HSU1 – Homocysteine/cysteine synthase in Saccharomyces cerevisiae

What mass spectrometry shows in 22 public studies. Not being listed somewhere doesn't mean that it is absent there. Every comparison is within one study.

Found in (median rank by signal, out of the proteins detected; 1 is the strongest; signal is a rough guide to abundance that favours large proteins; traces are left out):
- cultured cells  no. 2000 of 3700 (18 studies, middle half 1900 to 2300)

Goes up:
- wild-type Saccharomyces cerevisiae cells grown in SCD medium; tunicamycin (4 h) vs untreated: 7.4x (n=4)
- wild-type Saccharomyces cerevisiae cells grown in SCD medium; rpn4 deletion vs wild type, both untreated: 3.3x (n=4)
- wild-type Saccharomyces cerevisiae cells grown in SCD medium; tunicamycin (4 h) vs untreated, in rpn4 deletion cells: 3x (n=4)
- Saccharomyces cerevisiae cells; Hsf1 depletion with Msn2/Msn4 deletion vs wild type, at 37 °C for 60 min: quantified only in Mutant pellet 37C (n=3)
- Saccharomyces cerevisiae anchor-away strain cells; Hsf1 depletion with Msn2/Msn4 deletion vs control strain, at 37 °C for 30 min: 3.9x (n=3)
- exponentially growing Saccharomyces cerevisiae W303 cells in YEPD medium at 25 °C; ubc4 deletion vs wild type: 1.3x (n=3)
- clarified lysate of Saccharomyces cerevisiae BY4742 cells from log-phase culture; desiccated and rehydrated soluble fraction vs total lysate: 1.7x (n=3)
- whole-cell homogenate of Saccharomyces cerevisiae (strain SSY122) cells grown in SCD medium; 8 mM DTT (2 h) vs untreated: quantified only in DTT (n=3)
- whole-cell homogenate of Saccharomyces cerevisiae (strain SSY122) cells grown in SCD medium; 2 ug/ml tunicamycin (3 h) vs untreated: quantified only in tunicamycin (n=3)

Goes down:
- soluble fraction of Saccharomyces cerevisiae cultures; 42 °C for 30 min vs 25 °C: 2.1x (n=6)
- soluble fraction of Saccharomyces cerevisiae cultures; 46 °C for 30 min vs 25 °C: quantified only in 25 °C (n=3)
- whole cells of Saccharomyces cerevisiae strain BY4741; oleate vs glucose as carbon source: 5.3x (n=4)